Title: acnA-II, aconitate hydratase in Pseudomonas putida

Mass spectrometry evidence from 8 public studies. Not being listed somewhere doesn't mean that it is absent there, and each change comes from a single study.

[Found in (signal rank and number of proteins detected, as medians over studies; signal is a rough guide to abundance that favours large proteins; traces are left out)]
- cultured cells: rank 490 of 2100 (8 studies, middle half 380 to 560)

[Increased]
- acetate vs glucose as sole carbon source — rhamnolipid-producing Pseudomonas putida JAG1 (KT2440 derivative) cells grown in M9 mineral medium — 1.7x (n=5)

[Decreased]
- CRISPRi PP_0368+PP_0437 vs control strain — Pseudomonas putida KT2440 CRISPRi strains engineered for isoprenol production — 1.5x (n=3)
- CRISPRi PP_0368+PP_0751+PP_0812+PP_0815 vs control strain — Pseudomonas putida KT2440 CRISPRi strains engineered for isoprenol production — 1.8x (n=3)
- CRISPRi PP_0368+PP_0751+PP_4189 vs control strain — Pseudomonas putida KT2440 CRISPRi strains engineered for isoprenol production — 1.6x (n=3)
- CRISPRi PP_0368+PP_0812+PP_0813+PP_0815 vs control strain — Pseudomonas putida KT2440 CRISPRi strains engineered for isoprenol production — 1.9x (n=3); this study has 6 more such comparisons